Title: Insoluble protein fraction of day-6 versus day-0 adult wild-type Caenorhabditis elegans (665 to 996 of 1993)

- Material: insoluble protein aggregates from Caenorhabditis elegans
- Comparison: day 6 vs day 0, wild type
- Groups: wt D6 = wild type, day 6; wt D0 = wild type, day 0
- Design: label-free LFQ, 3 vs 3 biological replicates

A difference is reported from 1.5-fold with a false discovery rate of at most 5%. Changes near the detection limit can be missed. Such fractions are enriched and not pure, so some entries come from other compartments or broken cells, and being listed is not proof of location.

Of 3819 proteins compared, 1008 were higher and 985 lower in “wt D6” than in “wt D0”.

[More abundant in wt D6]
hil-3 (Histone H1.3): 3.6x, 3/3 agree; clec-1 (C-type lectin domain-containing protein): 3.6x, 3/3 agree; nex-3 (Annexin): 3.5x, 3/3 agree; top-2 (DNA topoisomerase 2 top-2): 3.5x, 3/3 agree; pugs-6 (BPTI/Kunitz inhibitor domain-containing protein): 3.5x, 3/3 agree; pmk-3 (Mitogen-activated protein kinase pmk-3): 3.5x, 3/3 agree; rbg-1 (Rab3 GTPase-activating protein catalytic subunit): 3.5x, 3/3 agree; cpr-4 (Cathepsin B-like cysteine proteinase 4): 3.5x, 3/3 agree; hmg-4 (FACT complex subunit SSRP1-A): 3.5x, 3/3 agree; hrpf-1 (RRM domain-containing protein): 3.5x, 3/3 agree; ain-1 (ALG-1 INteracting protein): 3.5x, 3/3 agree; lin-24 (CABIT domain-containing protein): 3.5x, 3/3 agree; cec-4 (Chromo domain-containing protein cec-4): 3.4x, 2/2 agree; wdr-48 (WD repeat-containing protein 48 homolog): 3.4x, 3/3 agree; aagr-1 (P-type domain-containing protein): 3.4x, 3/3 agree; CELE_Y53G8AR.9 (C3H1-type domain-containing protein): 3.4x, 3/3 agree; ifb-1 (Intermediate filament protein ifb-1): 3.4x, 3/3 agree; rab-14 (Ras-related protein Rab-14): 3.4x, 3/3 agree; lfi-1 (Rootletin-like coiled-coil domain-containing protein): 3.4x, 3/3 agree; lem-2 (LEM protein 2): 3.4x, 3/3 agree; lys-2 (Lysozyme-like protein 2): 3.4x, 3/3 agree; cdr-4 (CaDmium Responsive): 3.4x, 3/3 agree; faxc-1 (GST N-terminal domain-containing protein): 3.4x, 3/3 agree; cyn-8 (Peptidyl-prolyl cis-trans isomerase 8): 3.3x, 3/3 agree; syf-3 (Pre-mRNA-splicing factor Syf1/CRNKL1-like C-terminal HAT-repeats domain-containing protein): 3.3x, 3/3 agree; Q21435 (Lipase maturation factor): 3.3x, 3/3 agree; rbm-25 (RRM domain-containing protein): 3.3x, 3/3 agree; far-2 (Fatty-acid and retinol-binding protein 2): 3.3x, 3/3 agree; sup-26 (RRM domain-containing protein): 3.3x, 3/3 agree.
ska-1 (SKA complex subunit 1): 3.3x, 3/3 agree; rad-54.l2 (Helicase ARIP4): 3.3x, 3/3 agree; nspg-10 (Secreted protein): 3.3x, 3/3 agree; rbm-39 (RRM domain-containing protein): 3.3x, 3/3 agree; tank-1 (Poly [ADP-ribose] polymerase tankyrase): 3.3x, 3/3 agree; pafo-1 (RNA polymerase II-associated factor 1 homolog): 3.3x, 3/3 agree; shc-1 (SHC-transforming protein homolog 1): 3.3x, 3/3 agree; C01G6.3 (Lipoprotein): 3.2x, 3/3 agree; arf-6 (ADP-ribosylation factor 6): 3.2x, 3/3 agree; ttr-16 (Transthyretin-like protein 16): 3.2x, 3/3 agree; ina-1 (Integrin alpha ina-1): 3.2x, 3/3 agree; rsp-3 (Probable splicing factor, arginine/serine-rich 3): 3.2x, 3/3 agree; CELE_F23F1.5 (Snurportin-1): 3.2x, 3/3 agree; H2KZ95 (Protein-tyrosine-phosphatase): 3.2x, 3/3 agree; spg-20 (Inheritance of peroxisomes protein 1): 3.2x, 3/3 agree; CELE_K08D12.3 (CCHC-type domain-containing protein): 3.2x, 3/3 agree; fbxc-52 (F-box C protein): 3.2x, 3/3 agree; catp-3 (Cation-transporting P-type ATPase N-terminal domain-containing protein): 3.2x, 3/3 agree; ech-1.1 (Trifunctional enzyme subunit alpha, mitochondrial): 3.1x, 3/3 agree; prp-40 (WW domain-containing protein ZK1098.1): 3.1x, 3/3 agree; lys-1 (Lysozyme-like protein 1): 3.1x, 3/3 agree; hda-3 (Histone deacetylase): 3.1x, 3/3 agree; ced-4 (Cell death protein 4): 3.1x, 3/3 agree; ltd-1 (Lim and transglutaminase domain protein ltd-1): 3.1x, 3/3 agree; CELE_Y55F3BR.6 (SHSP domain-containing protein): 3.1x, 3/3 agree; jmjd-1.2 (Lysine-specific demethylase 7 homolog): 3.1x, 3/3 agree; ent-2 (Equilibrative nucleoside transporter 3): 3x, 3/3 agree; sig-7 (Peptidyl-prolyl cis-trans isomerase sig-7): 3x, 3/3 agree; ifa-1 (Intermediate filament protein ifa-1): 3x, 3/3 agree.
his-24 (Histone 24): 3x, 3/3 agree; lin-13 (Zinc finger protein lin-13): 3x, 3/3 agree; let-858 (Pre-mRNA-splicing factor CWC22 homolog): 3x, 3/3 agree; nnt-1 (NAD(P) transhydrogenase, mitochondrial): 3x, 3/3 agree; his-2 (Histone H3): 3x, 3/3 agree; pgp-1 (Multidrug resistance protein pgp-1): 3x, 3/3 agree; F54D1.6 (Uncharacterized protein F54D1.6): 3x, 3/3 agree; hmg-12 (High mobility group protein hmg-12): 3x, 3/3 agree; tlk-1 (Serine/threonine-protein kinase tousled-like 1): 3x, 3/3 agree; CELE_F17E9.4 (TransThyretin-Related family domain): 2.9x, 3/3 agree; edc-3 (DFDF domain-containing protein): 2.9x, 3/3 agree; cey-1 (CSD domain-containing protein): 2.9x, 3/3 agree; dpy-26 (Condensin complex subunit dpy-26): 2.9x, 3/3 agree; ark-1 (Ack-related non-receptor tyrosine kinase): 2.9x, 3/3 agree; his-48/his-41 (Probable histone H2B 4): 2.9x, 3/3 agree; hrg-11.2 (C-type LECtin): 2.9x, 3/3 agree; orc-1 (Origin recognition complex subunit 1): 2.9x, 3/3 agree; uba-2 (SUMO-activating enzyme subunit uba-2): 2.9x, 3/3 agree; riok-3 (Serine/threonine-protein kinase RIO3): 2.9x, 3/3 agree; CELE_T18D3.1 (WD repeat-containing protein 89): 2.9x, 3/3 agree; rba-1 (Probable histone-binding protein rba-1): 2.9x, 3/3 agree; ppt-1 (Palmitoyl-protein thioesterase 1): 2.8x, 3/3 agree; pigt-1 (Phosphatidylinositol glycan, class T): 2.8x, 3/3 agree; lntl-1 (LIN-24 (Twenty-four) Like): 2.8x, 3/3 agree; sago-2 (Piwi domain-containing protein): 2.8x, 3/3 agree; panl-2 (PolyA-specific ribonuclease subunit panl-2): 2.8x, 3/3 agree; xnp-1 (Transcriptional regulator ATRX homolog): 2.8x, 3/3 agree; pelo-1 (Protein pelota homolog): 2.8x, 3/3 agree; tag-18 (Uncharacterized protein): 2.8x, 3/3 agree.
CELE_F23H11.4 (Rho-GAP domain-containing protein): 2.8x, 3/3 agree; Q20063 (Sulfhydryl oxidase): 2.8x, 3/3 agree; tftc-1 (GTF3C1 extended winged-helix domain-containing protein): 2.8x, 3/3 agree; CELE_F40F4.7 (N-terminal methionine N(alpha)-acetyltransferase NatE): 2.8x, 3/3 agree; crn-4 (3'-5' exonuclease crn-4): 2.8x, 3/3 agree; lin-35 (Retinoblastoma-like protein homolog lin-35): 2.8x, 3/3 agree; CELE_F35E12.10 (CUB-like domain-containing protein): 2.8x, 3/3 agree; mbd-2 (Methyl-CpG binding protein 2/3 C-terminal domain-containing protein): 2.8x, 3/3 agree; let-413 (Protein Scribble homolog let-413): 2.8x, 3/3 agree; CELE_T12G3.4 (Strictosidine synthase conserved region domain-containing protein): 2.7x, 3/3 agree; CELE_ZK899.2 (Acyltransferase 3 domain-containing protein): 2.7x, 3/3 agree; ham-3 (SWI/SNF chromatin-remodeling accessory subunit 1): 2.7x, 3/3 agree; crml-1 (CARMIL pleckstrin homology domain-containing protein): 2.7x, 3/3 agree; hum-1 (Unconventional myosin-Ie): 2.7x, 3/3 agree; CELE_F10A3.17 (DUF38 domain-containing protein): 2.7x, 3/3 agree; sup-46 (RRM domain-containing protein): 2.7x, 3/3 agree; lec-8 (Probable galaptin lec-8): 2.7x, 3/3 agree; pbrm-1 (Bromo domain-containing protein): 2.7x, 3/3 agree; inx-3 (Innexin-3): 2.7x, 3/3 agree; hum-6 (Unconventional myosin heavy chain 6): 2.7x, 2/2 agree; eif-1.a (Eukaryotic translation initiation factor 4C): 2.7x, 3/3 agree; nhx-2 (Na(+)/H(+) exchanger protein 2): 2.7x, 3/3 agree; lex-1 (Tat-binding homolog 7): 2.7x, 3/3 agree; cam-1 (Tyrosine-protein kinase receptor cam-1): 2.7x, 3/3 agree; F37C4.5 (Protein F37C4.5): 2.7x, 3/3 agree; dpy-4 (Nematode cuticle collagen N-terminal domain-containing protein): 2.6x, 3/3 agree; CELE_F58F9.3 (Restriction endonuclease): 2.6x, 3/3 agree; fubl-3 (K Homology domain-containing protein): 2.6x, 3/3 agree; rbbp-5 (Retinoblastoma-binding protein homolog 5): 2.6x, 3/3 agree.
scc-3 (Cohesin subunit scc-3): 2.6x, 3/3 agree; B0416.5 (Uncharacterized protein B0416.5): 2.6x, 3/3 agree; asp-6 (Aspartic protease 6): 2.6x, 3/3 agree; chdp-1 (Calponin homology domain-containing protein): 2.6x, 3/3 agree; hoe-1 (Zinc phosphodiesterase ELAC protein 2 homolog): 2.6x, 3/3 agree; sma-1 (Spectrin beta chain): 2.6x, 3/3 agree; akt-2 (Serine/threonine-protein kinase akt-2): 2.6x, 3/3 agree; nasp-2 (Tetratricopeptide SHNi-TPR domain-containing protein): 2.6x, 3/3 agree; rop-1 (RNA-binding protein RO60): 2.6x, 3/3 agree; lgg-1 (Protein lgg-1): 2.6x, 3/3 agree; F08B12.4 (Uncharacterized protein F08B12.4): 2.6x, 3/3 agree; ddi-1 (Protein DDI1 homolog 1): 2.6x, 3/3 agree; mel-28 (Protein mel-28): 2.6x, 3/3 agree; mek-1 (Dual specificity mitogen-activated protein kinase kinase mek-1): 2.6x, 3/3 agree; CELE_F58B3.6 (Interferon-related developmental regulator N-terminal domain-containing protein): 2.6x, 3/3 agree; ipla-3 (phospholipase A2): 2.6x, 3/3 agree; git-1 (Arf-GAP domain-containing protein): 2.6x, 3/3 agree; ufc-1 (Ubiquitin-fold modifier-conjugating enzyme 1): 2.6x, 3/3 agree; sacy-1 (RNA helicase): 2.6x, 3/3 agree; hrg-11.3 (C-type LECtin): 2.6x, 3/3 agree; hmp-2 (Beta-catenin-like protein hmp-2): 2.6x, 3/3 agree; cfim-2 (RRM domain-containing protein): 2.6x, 2/2 agree; magi-1 (Guanylate kinase): 2.6x, 3/3 agree; hda-1 (Histone deacetylase 1): 2.6x, 3/3 agree; irg-7 (Protein irg-7): 2.5x, 3/3 agree; CELE_ZK856.7 (Secreted protein): 2.5x, 3/3 agree; mrp-2 (ABC-type glutathione-S-conjugate transporter): 2.5x, 3/3 agree; ttr-51 (Transthyretin-like family protein): 2.5x, 3/3 agree; C33A12.3 (UPF0462 protein C4orf33 homolog): 2.5x, 3/3 agree.
mtk-1 (Protein kinase domain-containing protein): 2.5x, 3/3 agree; hcf-1 (Host cell factor homolog hcf-1): 2.5x, 3/3 agree; ints-2 (INTegrator complex Subunit homolog): 2.5x, 3/3 agree; clp-4 (Calpain clp-4): 2.5x, 3/3 agree; suf-1 (Suppressor of forked domain-containing protein): 2.5x, 3/3 agree; pes-8 (Patterned Expression Site): 2.5x, 3/3 agree; mix-1 (Mitotic chromosome and X-chromosome-associated protein mix-1): 2.5x, 3/3 agree; klp-19 (Kinesin-like protein klp-19): 2.5x, 3/3 agree; ctr-9 (RNA polymerase-associated protein CTR9): 2.5x, 3/3 agree; tbc-1 (TBC1 domain family member 23): 2.5x, 3/3 agree; lin-40 (DIOX_N domain-containing protein): 2.5x, 3/3 agree; wapl-1 (Wings apart-like protein homolog 1): 2.5x, 3/3 agree; chmp-7 (Charged multivesicular body protein 7): 2.5x, 3/3 agree; CELE_F21G4.1 (Solute carrier organic anion transporter family member): 2.5x, 2/2 agree; lig-1 (DNA ligase 1): 2.5x, 3/3 agree; spp-24 (Saposin B-type domain-containing protein): 2.5x, 3/3 agree; aspm-1 (Calponin-homology (CH) domain-containing protein): 2.5x, 3/3 agree; ben-1 (Tubulin beta chain): 2.5x, 3/3 agree; cest-17 (Carboxylic ester hydrolase): 2.5x, 3/3 agree; cpg-1 (Chondroitin proteoglycan 1): 2.5x, 3/3 agree; ttr-59 (Transthyretin-like family protein): 2.5x, 3/3 agree.

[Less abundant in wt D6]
pfas-1 (Probable phosphoribosylformylglycinamidine synthase): 2.6x, 3/3 agree; scpl-4 (Mitochondrial import inner membrane translocase subunit TIM50): 2.6x, 3/3 agree; vbh-1 (RNA helicase): 2.6x, 3/3 agree; acs-19 (Acetyl-coenzyme A synthetase): 2.6x, 3/3 agree; ugt-62 (UDP-glucuronosyltransferase): 2.6x, 3/3 agree; vgln-1 (K Homology domain-containing protein): 2.6x, 3/3 agree; ddo-2 (D-aspartate oxidase 2): 2.6x, 3/3 agree; hsp-75 (Histidine kinase/HSP90-like ATPase domain-containing protein): 2.6x, 3/3 agree; CELE_R04F11.5 (Mitochondrial import inner membrane translocase subunit Tim29): 2.6x, 3/3 agree; sams-1 (Probable S-adenosylmethionine synthase 1): 2.6x, 3/3 agree; moma-1 (MICOS complex subunit MIC27): 2.6x, 3/3 agree; Y48A6B.3 (Putative H/ACA ribonucleoprotein complex subunit 2-like protein): 2.6x, 3/3 agree; ncx-2 (Calx-beta domain-containing protein): 2.6x, 3/3 agree; wdr-46 (WD repeat-containing protein 46): 2.6x, 3/3 agree; ddx-52 (Probable ATP-dependent RNA helicase DDX52): 2.6x, 3/3 agree; hrde-1 (Argonaute protein hrde-1): 2.6x, 3/3 agree; cdr-2 (CaDmium Responsive): 2.6x, 3/3 agree; got-2.1 (Aspartate aminotransferase): 2.6x, 3/3 agree; ifg-1 (MIF4G domain-containing protein): 2.6x, 3/3 agree; pah-1 (Phenylalanine-4-hydroxylase): 2.6x, 3/3 agree; CELE_F53B3.6 (RNA-binding protein 6): 2.6x, 2/2 agree; ril-1 (RNAi-Induced Longevity): 2.5x, 3/3 agree.
cts-1 (Probable citrate synthase, mitochondrial): 2.5x, 3/3 agree; asb-2 (ATP synthase F(0) complex subunit B2, mitochondrial): 2.5x, 3/3 agree; eef-1B.2 (Probable elongation factor 1-beta/1-delta 2): 2.5x, 3/3 agree; ubc-26 (Ubiquitin-conjugating enzyme E2 J2): 2.5x, 3/3 agree; gldc-1 (Glycine cleavage system P protein): 2.5x, 3/3 agree; gstk-1 (Glutathione S-transferase kappa 1): 2.5x, 3/3 agree; tct-1 (Translationally-controlled tumor protein homolog): 2.5x, 3/3 agree; pno-1 (RNA-binding protein pno-1): 2.5x, 3/3 agree; CELE_F32D8.12 (D-lactate dehydrogenase (cytochrome)): 2.5x, 3/3 agree; CELE_Y94H6A.5 (RNA helicase): 2.5x, 3/3 agree; CELE_Y45G5AL.1 (Late endosomal/lysosomal adaptor and MAPK and MTOR activator 1): 2.5x, 2/2 agree; set-18 (Histone-lysine N-methyltransferase set-18): 2.5x, 3/3 agree; nol-10 (NUC153 domain-containing protein): 2.5x, 3/3 agree; spn-4 (PIP-1): 2.5x, 2/2 agree; CELE_F33H2.6 (Regulator of microtubule dynamics protein 1): 2.5x, 3/3 agree; skpo-3 (peroxidase): 2.5x, 3/3 agree; uev-1 (Ubiquitin-conjugating enzyme E2 variant 1): 2.5x, 3/3 agree; alh-1 (Aldehyde dehydrogenase domain-containing protein): 2.5x, 3/3 agree; acox-1.5 (Probable acyl-coenzyme A oxidase acox-1.5): 2.4x, 3/3 agree; pssy-2 (Phosphatidylserine synthase): 2.4x, 2/2 agree; rps-0 (Small ribosomal subunit protein uS2): 2.4x, 3/3 agree; sucl-2 (Succinate--CoA ligase [ADP/GDP-forming] subunit alpha, mitochondrial): 2.4x, 3/3 agree.
cisd-3.1 (Iron-binding zinc finger CDGSH type domain-containing protein): 2.4x, 3/3 agree; dhod-1 (Dihydroorotate dehydrogenase (quinone), mitochondrial): 2.4x, 3/3 agree; gst-42 (Probable maleylacetoacetate isomerase): 2.4x, 3/3 agree; trap-2 (Translocon-associated protein subunit beta): 2.4x, 3/3 agree; hphd-1 (Hydroxyacid-oxoacid transhydrogenase, mitochondrial): 2.4x, 3/3 agree; adsl-1 (Adenylosuccinate lyase): 2.4x, 3/3 agree; dsc-4 (Microsomal triglyceride transfer protein homolog): 2.4x, 3/3 agree; CELE_Y110A7A.15 (Similarity): 2.4x, 3/3 agree; dhs-20 (Retinol dehydrogenase 7): 2.4x, 2/2 agree; C49H3.3 (UPF0642 protein YBL028C): 2.4x, 3/3 agree; idhg-1 (Isocitrate dehydrogenase): 2.4x, 3/3 agree; adk-1 (Adenosine kinase): 2.4x, 3/3 agree; ttbk-8.2 (non-specific serine/threonine protein kinase): 2.4x, 2/2 agree; cbs-1 (Cystathionine beta-synthase cbs-1): 2.4x, 3/3 agree; ndk-1 (Nucleoside diphosphate kinase): 2.4x, 3/3 agree; mppa-1 (Mitochondrial-processing peptidase subunit alpha): 2.4x, 3/3 agree; cgh-1 (ATP-dependent RNA helicase cgh-1): 2.4x, 3/3 agree; acox-1.1 (Acyl-coenzyme A oxidase acox-1.1): 2.4x, 3/3 agree; spds-1 (PABS domain-containing protein): 2.4x, 3/3 agree; col-63 (Nematode cuticle collagen N-terminal domain-containing protein): 2.4x, 3/3 agree; sod-2 (Superoxide dismutase [Mn] 1, mitochondrial): 2.4x, 3/3 agree; set-27 (protein-histidine N-methyltransferase): 2.3x, 3/3 agree.
ant-1.3 (ADP/ATP translocase): 2.3x, 3/3 agree; dnj-25 (Auxilin): 2.3x, 3/3 agree; tfg-1 (Protein tfg-1): 2.3x, 3/3 agree; wago-1 (Argonaute protein wago-1): 2.3x, 3/3 agree; F54A3.5 (MICOS complex subunit Mic10): 2.3x, 2/2 agree; csq-1 (Calsequestrin): 2.3x, 3/3 agree; D2023.4 (Thialysine N-epsilon-acetyltransferase): 2.3x, 3/3 agree; CELE_F49E2.5 (Nucleolar protein 16): 2.3x, 3/3 agree; rps-14 (Small ribosomal subunit protein uS11): 2.3x, 3/3 agree; pmp-4 (ABC transporter domain-containing protein): 2.3x, 3/3 agree; ech-2 (Enoyl-CoA hydratase domain-containing protein 3, mitochondrial): 2.3x, 3/3 agree; wago-4 (Argonaute protein wago-4): 2.3x, 3/3 agree; CELE_Y17G9B.5 (Evolutionarily conserved signaling intermediate in Toll pathway, mitochondrial): 2.3x, 2/2 agree; mrpl-47 (Large ribosomal subunit protein uL29m): 2.3x, 2/2 agree; trap-1 (Translocon-associated protein subunit alpha): 2.3x, 3/3 agree; pmp-1 (ABC transporter domain-containing protein): 2.3x, 3/3 agree; ddl-3 (TPR_REGION domain-containing protein): 2.3x, 3/3 agree; F09E5.3 (Putative deoxyribose-phosphate aldolase): 2.3x, 3/3 agree; idha-1 (Probable isocitrate dehydrogenase [NAD] subunit alpha, mitochondrial): 2.3x, 3/3 agree; tkt-1 (transketolase): 2.3x, 3/3 agree; map-2 (Methionine aminopeptidase 2): 2.3x, 3/3 agree; marb-1 (Isochorismatase domain-containing protein 1): 2.3x, 3/3 agree.
F33D4.4 (Putative sphingolipid delta(4)-desaturase): 2.3x, 3/3 agree; B0272.3 (Probable 3-hydroxyacyl-CoA dehydrogenase B0272.3): 2.3x, 3/3 agree; rps-24 (Small ribosomal subunit protein eS24): 2.3x, 3/3 agree; pgk-1 (Probable phosphoglycerate kinase): 2.3x, 3/3 agree; icd-1 (Transcription factor BTF3 homolog): 2.2x, 3/3 agree; CELE_F58B4.5 (CHK kinase-like domain-containing protein): 2.2x, 3/3 agree; CELE_D2030.3 (Fanconi anemia group I protein): 2.2x, 3/3 agree; hach-1 (3-hydroxyisobutyryl-CoA hydrolase, mitochondrial): 2.2x, 3/3 agree; mrpl-53 (Mitochondrial Ribosomal Protein, Large): 2.2x, 3/3 agree; sucl-1 (Succinate--CoA ligase [ADP/GDP-forming] subunit alpha, mitochondrial): 2.2x, 3/3 agree; ife-1 (Eukaryotic translation initiation factor 4E-1): 2.2x, 3/3 agree; CELE_T03F7.7 (CRAL-TRIO domain-containing protein): 2.2x, 2/2 agree; slc-36.2 (Amino acid transporter transmembrane domain-containing protein): 2.2x, 3/3 agree; C37H5.5 (Nucleolar complex protein 3 homolog): 2.2x, 3/3 agree; mct-2 (Major facilitator superfamily (MFS) profile domain-containing protein): 2.2x, 3/3 agree; CELE_Y57A10A.27 (Armadillo repeat-containing protein 4): 2.2x, 3/3 agree; ivd-1 (Isovaleryl-CoA dehydrogenase, mitochondrial): 2.2x, 3/3 agree; pdha-1 (Probable pyruvate dehydrogenase E1 component subunit alpha, mitochondrial): 2.2x, 3/3 agree; ncx-1 (Calx-beta domain-containing protein): 2.2x, 3/3 agree; ima-2 (Importin subunit alpha-2): 2.2x, 3/3 agree; alh-8 (Probable methylmalonate-semialdehyde/malonate-semialdehyde dehydrogenase [acylating], mitochondrial): 2.2x, 3/3 agree; unc-95 (LIM domain-containing protein unc-95): 2.2x, 3/3 agree.
ZK512.8 (Uncharacterized protein ZK512.8): 2.2x, 3/3 agree; C24H12.4 (RNA helicase): 2.2x, 3/3 agree; dhs-24 (Retinol dehydrogenase 13): 2.2x, 3/3 agree; sdha-2 (Succinate dehydrogenase [ubiquinone] flavoprotein subunit, mitochondrial): 2.2x, 3/3 agree; aagr-4 (Glycoside hydrolase family 31 N-terminal domain-containing protein): 2.2x, 3/3 agree; txdc-12.1 (Thioredoxin domain-containing protein): 2.2x, 3/3 agree; dhs-28 (SCP2 domain-containing protein): 2.2x, 3/3 agree; rps-27 (Small ribosomal subunit protein eS27): 2.2x, 3/3 agree; CELE_Y45F10D.7 (WD_REPEATS_REGION domain-containing protein): 2.2x, 3/3 agree; dnj-7 (J domain-containing protein): 2.2x, 2/2 agree; pdi-2 (Protein disulfide-isomerase 2): 2.2x, 3/3 agree; C39D10.8 (DUF4440 domain-containing protein): 2.2x, 3/3 agree; mter-4 (Mitochondrial transcription termination factor family protein): 2.2x, 3/3 agree; krr-1 (KRR1 small subunit processome component): 2.2x, 3/3 agree; ife-3 (Eukaryotic translation initiation factor 4E-3): 2.2x, 3/3 agree; gcst-1 (Aminomethyltransferase): 2.2x, 3/3 agree; atx-2 (Ataxin-2 homolog): 2.2x, 2/2 agree; clp-1 (Calpain clp-1): 2.2x, 3/3 agree; spl-1 (Sphingosine-1-phosphate lyase): 2.2x, 3/3 agree; icd-2 (Nascent polypeptide-associated complex subunit alpha): 2.2x, 3/3 agree; mrps-33 (Small ribosomal subunit protein mS33): 2.2x, 3/3 agree; B0250.5 (Probable 3-hydroxyisobutyrate dehydrogenase, mitochondrial): 2.1x, 3/3 agree.
aco-1 (Cytoplasmic aconitate hydratase): 2.1x, 3/3 agree; CELE_ZK822.5 (Sodium-coupled monocarboxylate transporter 1): 2.1x, 2/2 agree; hsp-60 (Chaperonin homolog Hsp-60, mitochondrial): 2.1x, 3/3 agree; C32F10.8 (alanine transaminase): 2.1x, 3/3 agree; CELE_D2030.2 (ATP-dependent Clp protease ATP-binding subunit clpX-like, mitochondrial): 2.1x, 3/3 agree; bckd-1b (2-oxoisovalerate dehydrogenase subunit beta, mitochondrial): 2.1x, 3/3 agree; rpl-36 (Large ribosomal subunit protein eL36): 2.1x, 3/3 agree; CELE_Y7A5A.1 (Delta(24)-sterol reductase): 2.1x, 3/3 agree; phb-1 (Mitochondrial prohibitin complex protein 1): 2.1x, 3/3 agree; sqd-1 (RRM domain-containing protein): 2.1x, 3/3 agree; mct-3 (Major facilitator superfamily (MFS) profile domain-containing protein): 2.1x, 3/3 agree; B0228.7 (S-methyl-5'-thioadenosine phosphorylase): 2.1x, 3/3 agree; F07F6.4 (Uncharacterized protein F07F6.4): 2.1x, 3/3 agree; ugt-46 (Putative UDP-glucuronosyltransferase ugt-46): 2.1x, 3/3 agree; pro-3 (Protein SDA1 homolog): 2.1x, 2/2 agree; atad-3 (ATPase family AAA domain-containing protein 3): 2.1x, 3/3 agree; cest-33 (Esterase cest-33): 2.1x, 3/3 agree; unc-54 (Myosin-4): 2.1x, 3/3 agree; CELE_F17C8.9 (Aspartate dehydrogenase domain-containing protein): 2.1x, 3/3 agree; mmaa-1 (Methylmalonic aciduria type A homolog, mitochondrial): 2.1x, 3/3 agree; cogc-6 (Conserved oligomeric Golgi complex subunit 6): 2.1x, 3/3 agree; sptl-3 (Serine palmitoyltransferase 3): 2.1x, 3/3 agree.
pyk-1 (Pyruvate kinase): 2.1x, 3/3 agree; rps-27A (Ubiquitin-like protein 1-ribosomal protein eS31 fusion protein): 2.1x, 3/3 agree; ncl-1 (B-box type zinc finger protein ncl-1): 2.1x, 3/3 agree; alh-5 (Aldehyde dehydrogenase): 2.1x, 3/3 agree; CELE_F36A2.7 (Cytochrome c oxidase subunit 4): 2.1x, 3/3 agree; aco-2 (Probable aconitate hydratase, mitochondrial): 2.1x, 3/3 agree; elo-1 (Long chain fatty acid elongase 1): 2.1x, 3/3 agree; eelo-2 (Peptidase M3A/M3B catalytic domain-containing protein): 2.1x, 3/3 agree; CELE_R04B5.5 (Sorbitol dehydrogenase): 2.1x, 3/3 agree; umps-1 (Uridine 5'-monophosphate synthase): 2.1x, 3/3 agree; mrpl-34 (Large ribosomal subunit protein mL43): 2.1x, 3/3 agree; mmcm-1 (Probable methylmalonyl-CoA mutase, mitochondrial): 2.1x, 3/3 agree.